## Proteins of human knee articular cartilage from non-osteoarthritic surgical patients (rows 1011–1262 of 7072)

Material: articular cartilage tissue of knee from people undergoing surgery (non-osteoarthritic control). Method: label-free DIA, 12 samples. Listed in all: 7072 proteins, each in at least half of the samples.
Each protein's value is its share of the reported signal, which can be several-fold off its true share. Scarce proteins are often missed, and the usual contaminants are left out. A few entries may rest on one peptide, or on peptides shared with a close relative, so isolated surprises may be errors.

Symbol,Share (%),Seen in
PCBP2,0.013,12/12
DYNLT1,0.013,12/12
SNCG,0.013,12/12
SARS1,0.013,12/12
CAND1,0.013,12/12
ARHGAP1,0.013,12/12
ILF2,0.013,12/12
S100A8,0.013,12/12
MAMDC2,0.013,12/12
HNRNPH1,0.013,12/12
LMNB1,0.013,12/12
PARK7,0.013,12/12
MRPS16,0.013,12/12
EFEMP2,0.013,12/12
BTD,0.013,12/12
LSM6,0.013,12/12
CORO1B,0.013,12/12
POSTN,0.013,12/12
EIF4A2,0.013,12/12
GDI1,0.013,12/12
RPLP2,0.013,12/12
PICALM,0.013,12/12
RTCB,0.013,12/12
PHGDH,0.013,12/12
EIF4H,0.013,12/12
ATP2B4,0.013,12/12
CHTOP,0.013,12/12
PEA15,0.013,12/12
ASAH1,0.013,12/12
CAVIN2,0.013,12/12
PGRMC1,0.013,12/12
SNRPGP15/SNRPG,0.013,12/12
LOXL3,0.013,12/12
MTARC2,0.013,12/12
P3H1,0.013,12/12
TMEM256,0.013,12/12
RPL5,0.013,12/12
MYL3,0.013,8/12
RRBP1,0.013,12/12
KPNB1,0.013,12/12
DHX9,0.013,12/12
XRCC6,0.013,12/12
VAPA,0.013,12/12
VWF,0.013,12/12
SRPX,0.013,12/12
VAMP2,0.013,12/12
PSMD13,0.012,12/12
TNNI1,0.012,6/12
OLFML1,0.012,12/12
MAPK3,0.012,12/12
HNRNPL,0.012,12/12
SNRPD2,0.012,12/12
STX12,0.012,12/12
ATP5PD,0.012,12/12
TPD52L2,0.012,12/12
SNRPD3,0.012,12/12
TGM2,0.012,12/12
HSPE1,0.012,12/12
PNP,0.012,12/12
RPS21,0.012,12/12
CTNNA1,0.012,12/12
G6PD,0.012,12/12
IGHV2-26,0.012,12/12
HMGCL,0.012,12/12
IKBIP,0.012,12/12
ARPC3,0.012,12/12
RAB6C,0.012,11/12
PDCD6IP,0.012,12/12
CRYZ,0.012,12/12
ARL3,0.012,12/12
ARCN1,0.012,12/12
SPON1,0.012,12/12
SNCA,0.012,12/12
CSPG4,0.012,12/12
TP53I11,0.012,12/12
MYH10,0.012,12/12
FUS,0.012,12/12
LGALS3BP,0.012,12/12
PRCP,0.012,12/12
APOC3,0.012,12/12
MAPK1,0.012,12/12
EIF4E,0.012,12/12
RPL10,0.012,12/12
RPL22,0.012,12/12
MRC1,0.012,12/12
SFRP4,0.012,12/12
NUTF2,0.012,12/12
DCTN3,0.012,12/12
IGFALS,0.012,12/12
LAMB2,0.012,12/12
FBXO2,0.012,12/12
ATP1B1,0.012,12/12
MAP4,0.012,12/12
FXYD1,0.012,12/12
RPL9,0.012,12/12
NIPSNAP2,0.012,12/12
PFKL,0.012,12/12
ATP5MK,0.012,12/12
TWF2,0.012,12/12
LSM5,0.012,10/12
EZR,0.012,12/12
CCT4,0.012,12/12
SKP1,0.012,12/12
TYMP,0.012,12/12
PSMB5,0.012,12/12
CPPED1,0.012,12/12
PDCD6,0.012,12/12
MINPP1,0.012,12/12
STRAP,0.012,12/12
SDHA,0.012,12/12
STX7,0.012,12/12
SRSF7,0.012,12/12
EMILIN1,0.012,12/12
U2AF2,0.012,12/12
HDLBP,0.012,12/12
SFXN3,0.012,12/12
TINAGL1,0.012,12/12
ANOS1,0.011,12/12
NDUFV1,0.011,12/12
ATP6V1A,0.011,12/12
PSMC6,0.011,12/12
PTPA,0.011,12/12
MCTS1,0.011,12/12
SEC61A1,0.011,12/12
RBBP9,0.011,12/12
EHD4,0.011,12/12
AP2B1,0.011,12/12
RETSAT,0.011,12/12
RAB8A,0.011,12/12
MRC2,0.011,12/12
HNRNPH3,0.011,12/12
SRSF2,0.011,12/12
SLC37A2,0.011,12/12
NAP1L1,0.011,12/12
SFPQ,0.011,12/12
ACADM,0.011,12/12
ATP5MF,0.011,12/12
H1-1,0.011,12/12
FDPS,0.011,12/12
OXCT1,0.011,12/12
NDUFS1,0.011,12/12
NDUFA9,0.011,12/12
TRPV4,0.011,12/12
CYB5B,0.011,12/12
UBE2V2,0.011,12/12
FSTL1,0.011,12/12
FIS1,0.011,12/12
PRRC1,0.011,12/12
PACSIN2,0.011,12/12
SNRPD1,0.011,12/12
SEPTIN8,0.011,12/12
GSTM1,0.011,8/12
PSMC2,0.011,12/12
GABARAPL1,0.011,11/12
VTA1,0.011,12/12
CDH13,0.011,12/12
EHD1,0.011,12/12
PSMD12,0.011,12/12
MTCH2,0.011,12/12
PECAM1,0.011,12/12
NIPSNAP3A,0.011,12/12
SPTB,0.011,12/12
HNRNPAB,0.011,12/12
IGKV1D-16,0.011,12/12
MTAP,0.011,12/12
ERO1A,0.011,12/12
PLPP1,0.011,12/12
ACTN3,0.011,12/12
SORBS1,0.011,12/12
ATP2A2,0.011,12/12
ELAVL1,0.011,12/12
ME1,0.011,12/12
FAM98B,0.011,12/12
IGFBP5,0.011,12/12
ADIRF,0.011,12/12
AARS1,0.011,12/12
ITIH3,0.011,12/12
EPB41L2,0.011,12/12
PSMA1,0.011,12/12
DPP7,0.011,12/12
C4orf36,0.011,7/12
HYOU1,0.011,12/12
PSMB2,0.011,12/12
RPSA,0.011,12/12
F11R,0.011,12/12
FETUB,0.011,12/12
SULT1A1,0.011,12/12
HSD17B12,0.011,12/12
ACOT13,0.011,12/12
NQO2,0.011,12/12
GNA11,0.011,12/12
CHMP3,0.01,12/12
SELENOP,0.01,12/12
OLA1,0.01,12/12
CCT7,0.01,12/12
PPP3CA,0.01,12/12
SBDS,0.01,12/12
CDC37,0.01,12/12
TMEM43,0.01,12/12
WASF2,0.01,12/12
SNX3,0.01,12/12
AIMP2,0.01,12/12
MYH3,0.01,11/12
SPTA1,0.01,12/12
GSTM5,0.01,12/12
CSAD,0.01,12/12
ACOT1,0.01,12/12
PYGM,0.01,12/12
PRKAR1A,0.01,12/12
SSB,0.01,12/12
TMEM179B,0.01,12/12
PEX3,0.01,6/12
ISLR,0.01,12/12
IGLV9-49,0.01,11/12
HNRNPD,0.01,12/12
MESD,0.01,12/12
TSPAN6,0.01,11/12
IMMT,0.01,12/12
WIF1,0.01,10/12
ACP1,0.01,12/12
DCTN6,0.01,12/12
CFL2,0.01,12/12
DDX1,0.01,12/12
SLC29A1,0.01,12/12
BOK,0.01,10/12
APEX1,0.01,12/12
COPA,0.01,12/12
RNPEP,0.01,12/12
ABCB9,0.01,11/12
HIBADH,0.01,12/12
PSMB8,0.01,12/12
RHEB,0.01,12/12
IGLV5-45,0.01,12/12
CRYL1,0.01,12/12
CORO1C,0.01,12/12
LMBRD1,0.01,11/12
TRIM28,0.01,12/12
CHMP5,0.01,12/12
RHOA,0.01,12/12
HINT1,0.01,12/12
SEPTIN9,0.0099,12/12
TMED5,0.0099,12/12
SULT1A2,0.0099,12/12
SCUBE2,0.0099,12/12
VPS26A,0.0099,12/12
CAPN1,0.0099,12/12
ACADS,0.0099,12/12
PITPNB,0.0099,12/12
GLIPR2,0.0099,12/12
PGK2,0.0099,12/12
GOT1,0.0099,12/12
POR,0.0099,12/12